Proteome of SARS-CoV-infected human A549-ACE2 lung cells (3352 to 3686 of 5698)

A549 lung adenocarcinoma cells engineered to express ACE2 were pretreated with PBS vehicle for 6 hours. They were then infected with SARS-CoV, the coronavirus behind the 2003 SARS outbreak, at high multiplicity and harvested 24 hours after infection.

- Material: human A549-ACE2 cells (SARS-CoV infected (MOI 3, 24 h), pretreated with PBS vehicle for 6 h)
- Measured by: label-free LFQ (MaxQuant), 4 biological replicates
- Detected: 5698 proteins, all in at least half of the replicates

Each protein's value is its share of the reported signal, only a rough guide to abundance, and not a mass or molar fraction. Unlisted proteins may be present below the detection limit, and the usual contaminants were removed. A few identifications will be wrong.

| rank | gene name | description | share (ppm) | found in |
| --- | --- | --- | --- | --- |
| 3352 | RALB | Ras-related protein Ral-B | 33 | 4/4 |
| 3353 | PNKP | Bifunctional polynucleotide phosphatase/kinase | 33 | 4/4 |
| 3354 | PDCD2L | Programmed cell death protein 2-like | 33 | 4/4 |
| 3355 | NCSTN | Nicastrin | 33 | 4/4 |
| 3356 | INTS3 | Integrator complex subunit 3 | 33 | 4/4 |
| 3357 | SP3 | Transcription factor Sp3 | 33 | 4/4 |
| 3358 | STK26 | Serine/threonine-protein kinase 26 | 33 | 4/4 |
| 3359 | ABT1 | Activator of basal transcription 1 | 33 | 4/4 |
| 3360 | ARLN | Sarcoplasmic/endoplasmic reticulum calcium ATPase regulator ARLN | 33 | 3/4 |
| 3361 | RAB34 | Ras-related protein Rab-34 | 33 | 4/4 |
| 3362 | ACSS1 | Acetyl-coenzyme A synthetase 2-like, mitochondrial | 33 | 4/4 |
| 3363 | UBL4A | Ubiquitin-like protein 4A | 33 | 4/4 |
| 3364 | ATRN | Attractin | 33 | 4/4 |
| 3365 | TOM1L1 | TOM1-like protein 1 | 33 | 4/4 |
| 3366 | PATL1 | Protein PAT1 homolog 1 | 33 | 4/4 |
| 3367 | CDC123 | Translation initiation factor eIF2 assembly protein | 33 | 4/4 |
| 3368 | ACBD6 | Acyl-CoA-binding domain-containing protein 6 | 33 | 4/4 |
| 3369 | NUDT19 | Acyl-coenzyme A diphosphatase NUDT19 | 33 | 4/4 |
| 3370 | PLSCR1 | Phospholipid scramblase 1 | 33 | 4/4 |
| 3371 | SHARPIN | Sharpin | 33 | 4/4 |
| 3372 | OGFOD1 | Prolyl 3-hydroxylase OGFOD1 | 33 | 4/4 |
| 3373 | RAB27B | Ras-related protein Rab-27B | 33 | 4/4 |
| 3374 | CLP1 | Polyribonucleotide 5'-hydroxyl-kinase Clp1 | 33 | 4/4 |
| 3375 | RMDN3 | Regulator of microtubule dynamics protein 3 | 32 | 4/4 |
| 3376 | NELFA | Negative elongation factor A | 32 | 4/4 |
| 3377 | INTS14 | Integrator complex subunit 14 | 32 | 4/4 |
| 3378 | GARRE1 | Granule associated Rac and RHOG effector protein 1 | 32 | 4/4 |
| 3379 | SERPINB8 | Serpin B8 | 32 | 4/4 |
| 3380 | RETSAT | All-trans-retinol 13,14-reductase | 32 | 4/4 |
| 3381 | GNL2 | Nucleolar GTP-binding protein 2 | 32 | 4/4 |
| 3382 | UNG | Uracil-DNA glycosylase | 32 | 4/4 |
| 3383 | ACTR10 | Actin-related protein 10 | 32 | 4/4 |
| 3384 | SLC25A22 | Mitochondrial glutamate carrier 1 | 32 | 4/4 |
| 3385 | CWF19L1 | CWF19-like protein 1 | 32 | 4/4 |
| 3386 | CMBL | Carboxymethylenebutenolidase homolog | 32 | 4/4 |
| 3387 | ZMYND8 | MYND-type zinc finger-containing chromatin reader ZMYND8 | 32 | 4/4 |
| 3388 | RETREG2 | Reticulophagy regulator 2 | 32 | 4/4 |
| 3389 | USP15 | Ubiquitin carboxyl-terminal hydrolase 15 | 32 | 4/4 |
| 3390 | TTC27 | Tetratricopeptide repeat protein 27 | 32 | 4/4 |
| 3391 | VEZF1 | Vascular endothelial zinc finger 1 | 32 | 4/4 |
| 3392 | MON2 | Protein MON2 homolog | 32 | 4/4 |
| 3393 | NDUFV2 | NADH dehydrogenase [ubiquinone] flavoprotein 2, mitochondrial | 32 | 4/4 |
| 3394 | MPHOSPH8 | M-phase phosphoprotein 8 | 32 | 4/4 |
| 3395 | GPHN | Gephyrin | 32 | 4/4 |
| 3396 | MAP4K4 | Mitogen-activated protein kinase kinase kinase kinase 4 | 32 | 4/4 |
| 3397 | SLC12A7 | Solute carrier family 12 member 7 | 32 | 4/4 |
| 3398 | METTL3 | N(6)-adenosine-methyltransferase catalytic subunit METTL3 | 32 | 4/4 |
| 3399 | AKAP1 | A-kinase anchor protein 1, mitochondrial | 32 | 4/4 |
| 3400 | CRIPT | Cysteine-rich PDZ-binding protein | 32 | 4/4 |
| 3401 | NRP2 | Neuropilin-2 | 32 | 4/4 |
| 3402 | HARS2 | Histidine--tRNA ligase, mitochondrial | 32 | 4/4 |
| 3403 | SPRYD7 | SPRY domain-containing protein 7 | 32 | 4/4 |
| 3404 | WASH2P/WASH3P/WASHC1 | WAS protein family homolog 2 | 32 | 4/4 |
| 3405 | FAM241B | Protein FAM241B | 32 | 4/4 |
| 3406 | ODR4 | Protein odr-4 homolog | 32 | 4/4 |
| 3407 | PEX11B | Peroxisomal membrane protein 11B | 32 | 4/4 |
| 3408 | PLAUR | Urokinase plasminogen activator surface receptor | 32 | 4/4 |
| 3409 | AXL | Tyrosine-protein kinase receptor UFO | 32 | 4/4 |
| 3410 | WDFY1 | WD repeat and FYVE domain-containing protein 1 | 32 | 4/4 |
| 3411 | EED | Polycomb protein EED | 32 | 4/4 |
| 3412 | NAA35 | N-alpha-acetyltransferase 35, NatC auxiliary subunit | 32 | 4/4 |
| 3413 | OCRL | Inositol polyphosphate 5-phosphatase OCRL | 32 | 4/4 |
| 3414 | TSPYL1 | Testis-specific Y-encoded-like protein 1 | 32 | 4/4 |
| 3415 | PIK3R4 | Phosphoinositide 3-kinase regulatory subunit 4 | 32 | 4/4 |
| 3416 | CD55 | Complement decay-accelerating factor | 32 | 4/4 |
| 3417 | ARHGEF7 | Rho guanine nucleotide exchange factor 7 | 32 | 4/4 |
| 3418 | ENDOD1 | Endonuclease domain-containing 1 protein | 32 | 4/4 |
| 3419 | PIGO | GPI ethanolamine phosphate transferase 3, catalytic subunit | 32 | 4/4 |
| 3420 | CD47 | Leukocyte surface antigen CD47 | 32 | 3/4 |
| 3421 | CCDC43 | Coiled-coil domain-containing protein 43 | 32 | 4/4 |
| 3422 | IQGAP2 | Ras GTPase-activating-like protein IQGAP2 | 31 | 4/4 |
| 3423 | P3H1 | Prolyl 3-hydroxylase 1 | 31 | 4/4 |
| 3424 | PDF | Peptide deformylase, mitochondrial | 31 | 4/4 |
| 3425 | KIF13B | Kinesin-like protein KIF13B | 31 | 4/4 |
| 3426 | CHD2 | Chromodomain-helicase-DNA-binding protein 2 | 31 | 2/4 |
| 3427 | B4GALT1 | Beta-1,4-galactosyltransferase 1 | 31 | 4/4 |
| 3428 | GNL3L | Guanine nucleotide-binding protein-like 3-like protein | 31 | 4/4 |
| 3429 | MAN2A1 | Alpha-mannosidase 2 | 31 | 4/4 |
| 3430 | LRRC40 | Leucine-rich repeat-containing protein 40 | 31 | 4/4 |
| 3431 | ASCC3 | Activating signal cointegrator 1 complex subunit 3 | 31 | 4/4 |
| 3432 | PPP3R1 | Calcineurin subunit B type 1 | 31 | 4/4 |
| 3433 | MTCH1 | Mitochondrial carrier homolog 1 | 31 | 4/4 |
| 3434 | ZC3H13 | Zinc finger CCCH domain-containing protein 13 | 31 | 4/4 |
| 3435 | SKIC3 | Superkiller complex protein 3 | 31 | 4/4 |
| 3436 | ADGRG1 | Adhesion G-protein coupled receptor G1 | 31 | 4/4 |
| 3437 | EHBP1 | EH domain-binding protein 1 | 31 | 4/4 |
| 3438 | XPNPEP3 | Xaa-Pro aminopeptidase 3 | 31 | 4/4 |
| 3439 | CMSS1 | Protein CMSS1 | 31 | 4/4 |
| 3440 | MOV10 | Helicase MOV-10 | 31 | 4/4 |
| 3441 | CREB1 | Cyclic AMP-responsive element-binding protein 1 | 31 | 4/4 |
| 3442 | CST3 | Cystatin-C | 31 | 4/4 |
| 3443 | AAMDC | Mth938 domain-containing protein | 31 | 4/4 |
| 3444 | DLG1 | Disks large homolog 1 | 31 | 4/4 |
| 3445 | USP47 | Ubiquitin carboxyl-terminal hydrolase 47 | 31 | 4/4 |
| 3446 | LRSAM1 | E3 ubiquitin-protein ligase LRSAM1 | 31 | 4/4 |
| 3447 | PITHD1 | PITH domain-containing protein 1 | 31 | 4/4 |
| 3448 | CAMSAP2 | Calmodulin-regulated spectrin-associated protein 2 | 31 | 4/4 |
| 3449 | SLAIN2 | SLAIN motif-containing protein 2 | 31 | 4/4 |
| 3450 | PPAN | Suppressor of SWI4 1 homolog | 31 | 4/4 |
| 3451 | NMES1 | Normal mucosa of esophagus-specific gene 1 protein | 31 | 4/4 |
| 3452 | TIMELESS | Protein timeless homolog | 31 | 4/4 |
| 3453 | TSR3 | 18S rRNA aminocarboxypropyltransferase | 31 | 4/4 |
| 3454 | ERCC6L | DNA excision repair protein ERCC-6-like | 31 | 4/4 |
| 3455 | SMG9 | Nonsense-mediated mRNA decay factor SMG9 | 31 | 4/4 |
| 3456 | TCF25 | Ribosome quality control complex subunit TCF25 | 31 | 4/4 |
| 3457 | HOOK3 | Protein Hook homolog 3 | 31 | 4/4 |
| 3458 | ZMAT2 | Zinc finger matrin-type protein 2 | 31 | 4/4 |
| 3459 | CSRP2 | Cysteine and glycine-rich protein 2 | 31 | 4/4 |
| 3460 | HMGA2 | High mobility group protein HMGI-C | 31 | 4/4 |
| 3461 | ZNF428 | Zinc finger protein 428 | 31 | 4/4 |
| 3462 | TMED5 | Transmembrane emp24 domain-containing protein 5 | 31 | 4/4 |
| 3463 | MAN1B1 | Endoplasmic reticulum mannosyl-oligosaccharide 1,2-alpha-mannosidase | 31 | 4/4 |
| 3464 | HTRA2 | Serine protease HTRA2, mitochondrial | 31 | 4/4 |
| 3465 | PRORP | Mitochondrial ribonuclease P catalytic subunit | 31 | 4/4 |
| 3466 | LARP7 | La-related protein 7 | 31 | 4/4 |
| 3467 | ARMH3 | Armadillo-like helical domain-containing protein 3 | 31 | 4/4 |
| 3468 | CLCC1 | Chloride channel CLIC-like protein 1 | 31 | 4/4 |
| 3469 | CCPG1 | Cell cycle progression protein 1 | 31 | 4/4 |
| 3470 | ASF1A | Histone chaperone ASF1A | 31 | 4/4 |
| 3471 | SNX9 | Sorting nexin-9 | 31 | 4/4 |
| 3472 | GTF2B | Transcription initiation factor IIB | 31 | 4/4 |
| 3473 | LZIC | Protein LZIC | 31 | 4/4 |
| 3474 | VIRMA | Protein virilizer homolog | 31 | 4/4 |
| 3475 | ASAH1 | Acid ceramidase | 31 | 4/4 |
| 3476 | VPS37A | Vacuolar protein sorting-associated protein 37A | 31 | 4/4 |
| 3477 | CMC1 | COX assembly mitochondrial protein homolog | 31 | 4/4 |
| 3478 | EXOSC8 | Exosome complex component RRP43 | 31 | 4/4 |
| 3479 | IKBKB | Inhibitor of nuclear factor kappa-B kinase subunit beta | 31 | 4/4 |
| 3480 | VPS45 | Vacuolar protein sorting-associated protein 45 | 31 | 4/4 |
| 3481 | REXO2 | Oligoribonuclease, mitochondrial | 31 | 4/4 |
| 3482 | MINPP1 | Multiple inositol polyphosphate phosphatase 1 | 31 | 4/4 |
| 3483 | BRAT1 | Integrator complex assembly factor BRAT1 | 31 | 4/4 |
| 3484 | F11R | Junctional adhesion molecule A | 31 | 4/4 |
| 3485 | UBE3C | Ubiquitin-protein ligase E3C | 31 | 4/4 |
| 3486 | CDC25B | M-phase inducer phosphatase 2 | 31 | 3/4 |
| 3487 | GLYR1 | Cytokine-like nuclear factor N-PAC | 30 | 4/4 |
| 3488 | CORO7 | Coronin-7 | 30 | 4/4 |
| 3489 | SLC39A10 | Zinc transporter ZIP10 | 30 | 4/4 |
| 3490 | UBE2Q1 | Ubiquitin-conjugating enzyme E2 Q1 | 30 | 4/4 |
| 3491 | NHERF2 | Na(+)/H(+) exchange regulatory cofactor NHE-RF2 | 30 | 4/4 |
| 3492 | MLLT10 | Protein AF-10 | 30 | 4/4 |
| 3493 | DBT | Lipoamide acyltransferase component of branched-chain alpha-keto acid dehydrogenase complex, mitochondrial | 30 | 4/4 |
| 3494 | ZPR1 | Zinc finger protein ZPR1 | 30 | 4/4 |
| 3495 | SH3PXD2B | SH3 and PX domain-containing protein 2B | 30 | 4/4 |
| 3496 | RAB8B | Ras-related protein Rab-8B | 30 | 4/4 |
| 3497 | SPAG5 | Sperm-associated antigen 5 | 30 | 4/4 |
| 3498 | ASH2L | Set1/Ash2 histone methyltransferase complex subunit ASH2 | 30 | 4/4 |
| 3499 | KIDINS220 | Kinase D-interacting substrate of 220 kDa | 30 | 4/4 |
| 3500 | MAPK3 | Mitogen-activated protein kinase 3 | 30 | 4/4 |
| 3501 | STAT6 | Signal transducer and activator of transcription 6 | 30 | 4/4 |
| 3502 | ETNK1 | Ethanolamine kinase 1 | 30 | 4/4 |
| 3503 | PPIG | Peptidyl-prolyl cis-trans isomerase G | 30 | 4/4 |
| 3504 | MRRF | Ribosome-recycling factor, mitochondrial | 30 | 4/4 |
| 3505 | EPS15L1 | Epidermal growth factor receptor substrate 15-like 1 | 30 | 4/4 |
| 3506 | NDUFB1 | NADH dehydrogenase [ubiquinone] 1 beta subcomplex subunit 1 | 30 | 4/4 |
| 3507 | ANKRD46 | Ankyrin repeat domain-containing protein 46 | 30 | 4/4 |
| 3508 | STXBP1 | Syntaxin-binding protein 1 | 30 | 4/4 |
| 3509 | GNL1 | Guanine nucleotide-binding protein-like 1 | 30 | 4/4 |
| 3510 | TPD52L1 | Tumor protein D53 | 30 | 4/4 |
| 3511 | ARAF | Serine/threonine-protein kinase A-Raf | 30 | 4/4 |
| 3512 | PGGT1B | Geranylgeranyl transferase type-1 subunit beta | 30 | 4/4 |
| 3513 | GTF3C3 | General transcription factor 3C polypeptide 3 | 30 | 4/4 |
| 3514 | POLA1 | DNA polymerase alpha catalytic subunit | 30 | 4/4 |
| 3515 | FAM91A1 | Protein FAM91A1 | 30 | 4/4 |
| 3516 | CARNMT1 | Carnosine N-methyltransferase | 30 | 4/4 |
| 3517 | MTOR | Serine/threonine-protein kinase mTOR | 30 | 4/4 |
| 3518 | CDC23 | Cell division cycle protein 23 homolog | 30 | 4/4 |
| 3519 | MVD | Diphosphomevalonate decarboxylase | 30 | 4/4 |
| 3520 | METTL13 | eEF1A lysine and N-terminal methyltransferase | 30 | 4/4 |
| 3521 | COX11 | Cytochrome c oxidase assembly protein COX11, mitochondrial | 30 | 4/4 |
| 3522 | PARVB | Beta-parvin | 30 | 4/4 |
| 3523 | DHODH | Dihydroorotate dehydrogenase (quinone), mitochondrial | 30 | 4/4 |
| 3524 | NUDCD3 | NudC domain-containing protein 3 | 30 | 4/4 |
| 3525 | LRP10 | Low-density lipoprotein receptor-related protein 10 | 30 | 4/4 |
| 3526 | VAMP7 | Vesicle-associated membrane protein 7 | 30 | 4/4 |
| 3527 | IWS1 | Protein IWS1 homolog | 30 | 4/4 |
| 3528 | C8orf82 | UPF0598 protein C8orf82 | 30 | 4/4 |
| 3529 | TMEM41A | Transmembrane protein 41A | 30 | 4/4 |
| 3530 | TSEN15 | tRNA-splicing endonuclease subunit Sen15 | 30 | 4/4 |
| 3531 | ATG9A | Autophagy-related protein 9A | 30 | 4/4 |
| 3532 | ARPIN | Arpin | 30 | 4/4 |
| 3533 | SPART | Spartin | 30 | 4/4 |
| 3534 | SCAF8 | SR-related and CTD-associated factor 8 | 30 | 4/4 |
| 3535 | EMC3 | ER membrane protein complex subunit 3 | 30 | 4/4 |
| 3536 | MORF4L2 | Mortality factor 4-like protein 2 | 30 | 4/4 |
| 3537 | ERI3 | ERI1 exoribonuclease 3 | 30 | 4/4 |
| 3538 | DOCK5 | Dedicator of cytokinesis protein 5 | 30 | 4/4 |
| 3539 | DCUN1D5 | DCN1-like protein 5 | 30 | 4/4 |
| 3540 | TRMT5 | tRNA (guanine(37)-N(1))-methyltransferase | 30 | 4/4 |
| 3541 | MSMO1 | Methylsterol monooxygenase 1 | 30 | 4/4 |
| 3542 | DHX57 | Putative ATP-dependent RNA helicase DHX57 | 30 | 4/4 |
| 3543 | AAR2 | Protein AAR2 homolog | 30 | 4/4 |
| 3544 | NDUFAF3 | NADH dehydrogenase [ubiquinone] 1 alpha subcomplex assembly factor 3 | 30 | 4/4 |
| 3545 | OSBPL9 | Oxysterol-binding protein-related protein 9 | 30 | 4/4 |
| 3546 | UNC93B1 | Protein unc-93 homolog B1 | 30 | 4/4 |
| 3547 | TUBAL3 | Tubulin alpha chain-like 3 | 30 | 3/4 |
| 3548 | LOXL2 | Lysyl oxidase homolog 2 | 30 | 4/4 |
| 3549 | ERLEC1 | Endoplasmic reticulum lectin 1 | 30 | 4/4 |
| 3550 | NDUFV3 | NADH dehydrogenase [ubiquinone] flavoprotein 3, mitochondrial | 29 | 4/4 |
| 3551 | ARL15 | ADP-ribosylation factor-like protein 15 | 29 | 3/4 |
| 3552 | TMEM9 | Proton-transporting V-type ATPase complex assembly regulator TMEM9 | 29 | 4/4 |
| 3553 | FIP1L1 | Pre-mRNA 3'-end-processing factor FIP1 | 29 | 4/4 |
| 3554 | BPHL | Serine hydrolase BPHL | 29 | 4/4 |
| 3555 | BOD1 | Biorientation of chromosomes in cell division protein 1 | 29 | 4/4 |
| 3556 | PRKAG1 | 5'-AMP-activated protein kinase subunit gamma-1 | 29 | 4/4 |
| 3557 | TIMM8B | Mitochondrial import inner membrane translocase subunit Tim8 B | 29 | 4/4 |
| 3558 | IFIT5 | Interferon-induced protein with tetratricopeptide repeats 5 | 29 | 4/4 |
| 3559 | MGME1 | Mitochondrial genome maintenance exonuclease 1 | 29 | 4/4 |
| 3560 | TPMT | Thiopurine S-methyltransferase | 29 | 4/4 |
| 3561 | MAPK14 | Mitogen-activated protein kinase 14 | 29 | 4/4 |
| 3562 | SLC25A4 | ADP/ATP translocase 1 | 29 | 4/4 |
| 3563 | POLDIP3 | Polymerase delta-interacting protein 3 | 29 | 4/4 |
| 3564 | BRD2 | Bromodomain-containing protein 2 | 29 | 4/4 |
| 3565 | RBM7 | RNA-binding protein 7 | 29 | 4/4 |
| 3566 | ARFIP2 | Arfaptin-2 | 29 | 4/4 |
| 3567 | PLK1 | Serine/threonine-protein kinase PLK1 | 29 | 4/4 |
| 3568 | SUN2 | SUN domain-containing protein 2 | 29 | 4/4 |
| 3569 | CXCL5 | C-X-C motif chemokine 5 | 29 | 4/4 |
| 3570 | PSMB9 | Proteasome subunit beta type-9 | 29 | 4/4 |
| 3571 | PACSIN3 | Protein kinase C and casein kinase substrate in neurons protein 3 | 29 | 4/4 |
| 3572 | ADO | 2-aminoethanethiol dioxygenase | 29 | 4/4 |
| 3573 | ADGRG2 | Adhesion G-protein coupled receptor G2 | 29 | 4/4 |
| 3574 | TIA1 | Cytotoxic granule associated RNA binding protein TIA1 | 29 | 4/4 |
| 3575 | GSDME | Gasdermin-E | 29 | 4/4 |
| 3576 | LIN7C | Protein lin-7 homolog C | 29 | 4/4 |
| 3577 | TUBGCP2 | Gamma-tubulin complex component 2 | 29 | 4/4 |
| 3578 | PDZD11 | PDZ domain-containing protein 11 | 29 | 4/4 |
| 3579 | MRPL55 | Large ribosomal subunit protein mL55 | 29 | 4/4 |
| 3580 | RNMT | mRNA cap guanine-N(7) methyltransferase | 29 | 4/4 |
| 3581 | ATP5ME | ATP synthase F(0) complex subunit e, mitochondrial | 29 | 4/4 |
| 3582 | TMF1 | TATA element modulatory factor | 29 | 4/4 |
| 3583 | CLASP2 | CLIP-associating protein 2 | 29 | 4/4 |
| 3584 | HIKESHI | Protein Hikeshi | 29 | 4/4 |
| 3585 | THADA | tRNA (32-2'-O)-methyltransferase regulator THADA | 29 | 4/4 |
| 3586 | GNPAT | Dihydroxyacetone phosphate acyltransferase | 29 | 4/4 |
| 3587 | MSRB3 | Methionine-R-sulfoxide reductase B3 | 29 | 4/4 |
| 3588 | ARHGAP35 | Rho GTPase-activating protein 35 | 29 | 4/4 |
| 3589 | CCDC137 | Coiled-coil domain-containing protein 137 | 29 | 4/4 |
| 3590 | USP11 | Ubiquitin carboxyl-terminal hydrolase 11 | 29 | 4/4 |
| 3591 | NPEPL1 | Probable aminopeptidase NPEPL1 | 29 | 4/4 |
| 3592 | EXOC8 | Exocyst complex component 8 | 29 | 4/4 |
| 3593 | STAM2 | Signal transducing adapter molecule 2 | 29 | 4/4 |
| 3594 | ZNG1B/ZNG1A/ZNG1E/… | Zinc-regulated GTPase metalloprotein activator 1B | 29 | 4/4 |
| 3595 | PRKCD | Protein kinase C delta type | 29 | 4/4 |
| 3596 | RNF113A | E3 ubiquitin-protein ligase RNF113A | 29 | 4/4 |
| 3597 | PRC1 | Protein regulator of cytokinesis 1 | 29 | 4/4 |
| 3598 | ADD2 | Beta-adducin | 29 | 4/4 |
| 3599 | NDUFB4 | NADH dehydrogenase [ubiquinone] 1 beta subcomplex subunit 4 | 29 | 4/4 |
| 3600 | ITGA5 | Integrin alpha-5 | 29 | 4/4 |
| 3601 | AHCTF1 | Protein ELYS | 29 | 4/4 |
| 3602 | DDI2 | Protein DDI1 homolog 2 | 29 | 4/4 |
| 3603 | OSBPL3 | Oxysterol-binding protein-related protein 3 | 29 | 4/4 |
| 3604 | TOR1B | Torsin-1B | 29 | 4/4 |
| 3605 | MIA3 | Transport and Golgi organization protein 1 homolog | 29 | 4/4 |
| 3606 | MAPKAPK2 | MAP kinase-activated protein kinase 2 | 29 | 4/4 |
| 3607 | RB1 | Retinoblastoma-associated protein | 29 | 4/4 |
| 3608 | COPRS | Coordinator of PRMT5 and differentiation stimulator | 29 | 4/4 |
| 3609 | HINT3 | Adenosine 5'-monophosphoramidase HINT3 | 29 | 4/4 |
| 3610 | HK1 | Hexokinase-1 | 29 | 4/4 |
| 3611 | CCZ1/CCZ1B | Vacuolar fusion protein CCZ1 homolog | 29 | 4/4 |
| 3612 | GLA | Alpha-galactosidase A | 29 | 4/4 |
| 3613 | RAB5IF | GEL complex subunit OPTI | 29 | 3/4 |
| 3614 | YTHDF1 | YTH domain-containing family protein 1 | 29 | 4/4 |
| 3615 | EXOC1 | Exocyst complex component 1 | 29 | 4/4 |
| 3616 | PSMB8 | Proteasome subunit beta type-8 | 29 | 4/4 |
| 3617 | UTP11 | Probable U3 small nucleolar RNA-associated protein 11 | 29 | 4/4 |
| 3618 | IGF1R | Insulin-like growth factor 1 receptor | 29 | 4/4 |
| 3619 | HDAC6 | Protein deacetylase HDAC6 | 29 | 4/4 |
| 3620 | GATD1 | Glutamine amidotransferase-like class 1 domain-containing protein 1 | 29 | 4/4 |
| 3621 | BABAM1 | BRISC and BRCA1-A complex member 1 | 29 | 4/4 |
| 3622 | AGFG2 | Arf-GAP domain and FG repeat-containing protein 2 | 29 | 4/4 |
| 3623 | RAVER2 | Ribonucleoprotein PTB-binding 2 | 29 | 4/4 |
| 3624 | USP24 | Ubiquitin carboxyl-terminal hydrolase 24 | 29 | 4/4 |
| 3625 | TXLNG | Gamma-taxilin | 29 | 4/4 |
| 3626 | TDRKH | Tudor and KH domain-containing protein | 28 | 4/4 |
| 3627 | FHL1 | Four and a half LIM domains protein 1 | 28 | 4/4 |
| 3628 | ELOVL1 | Very long chain fatty acid elongase 1 | 28 | 4/4 |
| 3629 | B3GLCT | Beta-1,3-glucosyltransferase | 28 | 4/4 |
| 3630 | EPHB2 | Ephrin type-B receptor 2 | 28 | 4/4 |
| 3631 | CCDC9 | Coiled-coil domain-containing protein 9 | 28 | 4/4 |
| 3632 | NSUN5 | 28S rRNA (cytosine-C(5))-methyltransferase | 28 | 4/4 |
| 3633 | STK4 | Serine/threonine-protein kinase 4 | 28 | 4/4 |
| 3634 | UPF2 | Regulator of nonsense transcripts 2 | 28 | 4/4 |
| 3635 | ENOSF1 | Mitochondrial enolase superfamily member 1 | 28 | 4/4 |
| 3636 | LGR4 | Leucine-rich repeat-containing G-protein coupled receptor 4 | 28 | 4/4 |
| 3637 | PHIP | PH-interacting protein | 28 | 4/4 |
| 3638 | THOC6 | THO complex subunit 6 | 28 | 4/4 |
| 3639 | RBM34 | RNA-binding protein 34 | 28 | 4/4 |
| 3640 | COPS7B | COP9 signalosome complex subunit 7b | 28 | 4/4 |
| 3641 | INIP | SOSS complex subunit C | 28 | 4/4 |
| 3642 | WDR44 | WD repeat-containing protein 44 | 28 | 4/4 |
| 3643 | POLD2 | DNA polymerase delta subunit 2 | 28 | 4/4 |
| 3644 | RTN4IP1 | NAD(P)H oxidoreductase RTN4IP1, mitochondrial | 28 | 4/4 |
| 3645 | LARP4B | La-related protein 4B | 28 | 4/4 |
| 3646 | FLVCR1 | Choline/ethanolamine transporter FLVCR1 | 28 | 4/4 |
| 3647 | CEP55 | Centrosomal protein of 55 kDa | 28 | 4/4 |
| 3648 | CEP41 | Centrosomal protein of 41 kDa | 28 | 4/4 |
| 3649 | DDX10 | Probable ATP-dependent RNA helicase DDX10 | 28 | 4/4 |
| 3650 | MAFG | Transcription factor MafG | 28 | 4/4 |
| 3651 | POLR2L | DNA-directed RNA polymerases I, II, and III subunit RPABC5 | 28 | 4/4 |
| 3652 | KYAT3 | Kynurenine--oxoglutarate transaminase 3 | 28 | 4/4 |
| 3653 | FADD | FAS-associated death domain protein | 28 | 4/4 |
| 3654 | SH3BP4 | SH3 domain-binding protein 4 | 28 | 4/4 |
| 3655 | TXNRD2 | Thioredoxin reductase 2, mitochondrial | 28 | 4/4 |
| 3656 | SPNS1 | Protein spinster homolog 1 | 28 | 4/4 |
| 3657 | ARFGAP3 | ADP-ribosylation factor GTPase-activating protein 3 | 28 | 4/4 |
| 3658 | DCP1A | mRNA-decapping enzyme 1A | 28 | 4/4 |
| 3659 | PHLDB2 | Pleckstrin homology-like domain family B member 2 | 28 | 4/4 |
| 3660 | UEVLD | Ubiquitin-conjugating enzyme E2 variant 3 | 28 | 4/4 |
| 3661 | PARP2 | Poly [ADP-ribose] polymerase 2 | 28 | 4/4 |
| 3662 | ORC4 | Origin recognition complex subunit 4 | 28 | 4/4 |
| 3663 | YTHDC1 | YTH domain-containing protein 1 | 28 | 4/4 |
| 3664 | FBXO7 | F-box only protein 7 | 28 | 4/4 |
| 3665 | STRA6 | Receptor for retinol uptake STRA6 | 28 | 4/4 |
| 3666 | WDR4 | tRNA (guanine-N(7)-)-methyltransferase non-catalytic subunit WDR4 | 28 | 4/4 |
| 3667 | CLGN | Calmegin | 28 | 4/4 |
| 3668 | SHKBP1 | SH3KBP1-binding protein 1 | 28 | 4/4 |
| 3669 | SLC31A1 | High affinity copper uptake protein 1 | 28 | 4/4 |
| 3670 | PHF8 | Histone lysine demethylase PHF8 | 28 | 3/4 |
| 3671 | MKRN2 | E3 ubiquitin-protein ligase makorin-2 | 28 | 4/4 |
| 3672 | VAMP8 | Vesicle-associated membrane protein 8 | 28 | 4/4 |
| 3673 | PPP1R12C | Protein phosphatase 1 regulatory subunit 12C | 28 | 4/4 |
| 3674 | LGALSL | Galectin-related protein | 28 | 4/4 |
| 3675 | PPCS | Phosphopantothenate--cysteine ligase | 28 | 4/4 |
| 3676 | MID1IP1 | Mid1-interacting protein 1 | 28 | 4/4 |
| 3677 | LRRFIP2 | Leucine-rich repeat flightless-interacting protein 2 | 28 | 4/4 |
| 3678 | C1GALT1 | Glycoprotein-N-acetylgalactosamine 3-beta-galactosyltransferase 1 | 28 | 4/4 |
| 3679 | ABCB7 | Iron-sulfur clusters transporter ABCB7, mitochondrial | 28 | 4/4 |
| 3680 | MAP1S | Microtubule-associated protein 1S | 28 | 4/4 |
| 3681 | SIRT3 | NAD-dependent protein deacetylase sirtuin-3, mitochondrial | 28 | 4/4 |
| 3682 | CCDC86 | Coiled-coil domain-containing protein 86 | 28 | 4/4 |
| 3683 | FTSJ1 | tRNA (cytidine(32)/guanosine(34)-2'-O)-methyltransferase | 28 | 4/4 |
| 3684 | ZNF512 | Zinc finger protein 512 | 28 | 4/4 |
| 3685 | TRADD | Tumor necrosis factor receptor type 1-associated DEATH domain protein | 28 | 4/4 |
| 3686 | FHOD1 | FH1/FH2 domain-containing protein 1 | 28 | 4/4 |